# Free amino acids in the brains of 3-day-old honeybee workers

Brains were dissected from young adult worker honeybees (Apis mellifera), pooled three per sample, and their free amino acids were measured by targeted LC-MS/MS after chemical derivatization. The workers had been reared from emergence, marked and placed in observation hives. They were sampled at three days of age, just before their colony was due to receive plain sucrose solution as the control for a study of plant protection products.

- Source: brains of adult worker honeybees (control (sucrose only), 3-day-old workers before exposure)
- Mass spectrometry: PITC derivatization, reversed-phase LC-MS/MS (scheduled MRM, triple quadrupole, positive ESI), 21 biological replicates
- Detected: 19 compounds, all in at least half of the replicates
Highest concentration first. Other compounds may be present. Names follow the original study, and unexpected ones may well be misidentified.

| rank | compound |
| --- | --- |
| 1 | Alanine |
| 2 | Glutamic acid |
| 3 | Lysine |
| 4 | Glutamine |
| 5 | GABA |
| 6 | Arginine |
| 7 | Aspartic acid |
| 8 | Valine |
| 9 | Leucine |
| 10 | Asparagine |
| 11 | Serine |
| 12 | Isoleucine |
| 13 | Histidine |
| 14 | Threonine |
| 15 | Tyrosine |
| 16 | Phenylalanine |
| 17 | Methionine |
| 18 | Tryptophan |
| 19 | Ornithine |

Alanine ranks first, ahead of glutamate, the main excitatory transmitter at insect neuromuscular junctions and also a neurotransmitter in the brain. GABA, the principal inhibitory transmitter in the insect brain, is also among the most abundant. The aromatic amino acids tyrosine and tryptophan, precursors of the biogenic amines octopamine, dopamine and serotonin, rank low.